Hnrnpd, Heterogeneous nuclear ribonucleoprotein D0, Rattus norvegicus [Q9JJ54]

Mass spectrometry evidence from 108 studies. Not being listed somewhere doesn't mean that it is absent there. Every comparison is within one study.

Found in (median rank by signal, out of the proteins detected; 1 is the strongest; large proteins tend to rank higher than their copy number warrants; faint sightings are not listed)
- heart primordium: no. 88 of 7200 (1 study)
- primitive heart tube: no. 130 of 7100 (1 study)
- oligodendrocyte precursor cells: no. 100 of 3400 (1 study)
- spleen: no. 100 of 2600 (1 study)
- thymus: no. 130 of 3800 (1 study)
- ovary: no. 110 of 2400 (1 study)
- cortical neurons: no. 150 of 3300 (2 studies, 140 to 150)
- lung: no. 210 of 5100 (3 studies, 150 to 300)
- bone marrow mesenchymal stromal cells: no. 280 of 7300 (1 study)
- INS-1 cells: no. 240 of 5000 (1 study)
- cultured neuronal cells: no. 270 of 6300 (1 study)
- testis: no. 190 of 3000 (4 studies, 130 to 220)
- cerebellum molecular layer: no. 260 of 5100 (1 study)
- retina: no. 97 of 690 (1 study)
- atrial cardiomyocytes: no. 260 of 4400 (1 study)
- INS-1E cells: no. 360 of 6300 (2 studies, 120 to 600)
- RCS cells: no. 280 of 3400 (1 study)
- frontal cortex: no. 370 of 5800 (2 studies, 260 to 490)
- neurointermediate lobe of pituitary: no. 430 of 7400 (2 studies, 270 to 600)
- cardiomyocytes: no. 310 of 3500 (4 studies, 200 to 860)
- prostate: no. 340 of 3900 (1 study)
- cerebellar white matter: no. 380 of 4900 (1 study)
- astrocytes: no. 260 of 2200 (2 studies, 230 to 300)
- trigeminal ganglion: no. 410 of 4800 (1 study)
- glomerulus: no. 480 of 6200 (1 study)
- medial amygdala: no. 420 of 4500 (1 study)
- INS-1 832/13 cells: no. 380 of 3200 (1 study)
- visual cortex: no. 290 of 1900 (1 study)
- spinal cord: no. 530 of 5500 (4 studies, 260 to 960)
- brain: no. 440 of 3200 (9 studies, middle half 360 to 510)
- submandibular gland: no. 540 of 4700 (1 study)
- nucleus accumbens: no. 610 of 5900 (2 studies, 260 to 960)
- kidney tubules: no. 620 of 5900 (1 study)
- cerebral cortex: no. 520 of 3900 (1 study)
- colon: no. 360 of 1800 (1 study)
- PC12 cells: no. 510 of 3600 (3 studies, 320 to 570)
- kidney: no. 540 of 4000 (6 studies, 240 to 2200)
- hippocampus: no. 610 of 4400 (9 studies, middle half 440 to 690)
- neocortex: no. 530 of 3300 (1 study)
- right atrium: no. 700 of 5700 (1 study)
- left atrium: no. 740 of 5600 (1 study)
- skeletal muscle: no. 500 of 2600 (2 studies, 410 to 590)
- NR8383 cells: no. 620 of 3700 (2 studies, 390 to 840)
- left ventricle: no. 820 of 5400 (1 study)
- cardiomyocyte-neuron co-culture: no. 560 of 2500 (1 study)
- heart ventricle: no. 540 of 2100 (1 study)
- medial prefrontal cortex: no. 800 of 4500 (1 study)
- spinal dorsal horn: no. 510 of 1700 (1 study)
- periodontal ligament: no. 310 of 600 (1 study)
- liver: no. 720 of 3300 (13 studies, middle half 650 to 920)
- skin: no. 360 of 780 (1 study)
- right ventricle: no. 760 of 3200 (2 studies, 680 to 830)
- heart left ventricle: no. 830 of 3300 (4 studies, 540 to 1100)
- lateral septum: no. 910 of 3800 (1 study)
- C6 cells: no. 480 of 1100 (2 studies, 150 to 810)
- muscle: no. 570 of 1400 (1 study)
- cardiac fibroblasts: no. 810 of 2800 (1 study)
- liver microtissues: no. 460 of 880 (1 study)
- ependymal cells: no. 520 of 1100 (1 study)
- heart: no. 730 of 2100 (11 studies, middle half 560 to 960)
- primary hepatocytes: no. 880 of 2200 (1 study)
- spermatids: no. 1300 of 4200 (1 study)
- spermatocytes: no. 1400 of 4300 (1 study)
- Sertoli cells: no. 1400 of 4400 (1 study)

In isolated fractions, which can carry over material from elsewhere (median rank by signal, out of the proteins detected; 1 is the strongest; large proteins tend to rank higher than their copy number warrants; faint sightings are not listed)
- forebrain, nucleus: no. 5 of 850 (1 study)
- INS-1E cells, nucleus: no. 73 of 9300 (1 study)
- INS-1E cells, membranes: no. 73 of 9300 (1 study)
- spermatids, manchette: no. 86 of 1700 (1 study)
- liver, microsomes: no. 160 of 5400 (1 study)
- INS-1E cells, cytoplasm: no. 500 of 6800 (1 study)
- cultured neurons, membranes: no. 320 of 2300 (1 study)
- cardiomyocytes, membranes and myofilaments: no. 260 of 1500 (1 study)
- PC12 cells, culture medium: no. 340 of 1900 (1 study)
- cultured neuronal cells, culture medium: no. 410 of 2900 (1 study)
- hippocampus, synaptoneurosomes: no. 520 of 3800 (1 study)
- brain, synaptic vesicles: no. 610 of 3200 (1 study)
- juxtamedullary renal cortex, depleted of abundant proteins: no. 430 of 1500 (1 study)
- outer renal cortex, depleted of abundant proteins: no. 440 of 1500 (1 study)
- frontal cortex, synaptosomes: no. 1000 of 6700 (1 study)

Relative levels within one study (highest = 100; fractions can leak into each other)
- spleen 100, testis 61, lung 46, brain 40, down to skeletal muscle 18
- testis 100, lung 69, kidney 50, skeletal muscle 40
- testis 100, brain 88, kidney 52, liver 46
- fractions of INS-1E cells: nucleus 100, membranes 62, whole 37, cytoplasm 15

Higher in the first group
- membrane-enriched fraction of rat L6 myoblast cell line differentiated into myotubes | 7-day myotubes vs undifferentiated myoblasts | 1.4× (n=3)
- liver of male Sprague-Dawley rats | pork protein diet vs casein diet | 1.6× (n=10)

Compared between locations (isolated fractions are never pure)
- Rattus norvegicus | brain vs liver | 1.9× higher (n=3)
- Rattus norvegicus | C6 glioma cells vs astrocytes | 2× higher (n=11)
- Rattus norvegicus INS-1E cells | cytoplasm vs total lysate | 3.4× lower (n=3)
- Rattus norvegicus INS-1E cells | nucleus vs total lysate | 2.6× higher (n=3)
- Rattus norvegicus | testis vs liver, both fresh frozen | 3.6× higher (n=4)
- Rattus norvegicus | testis vs kidney | 2.1× higher (n=4)
- Rattus norvegicus | testis vs liver | 2.2× higher (n=3)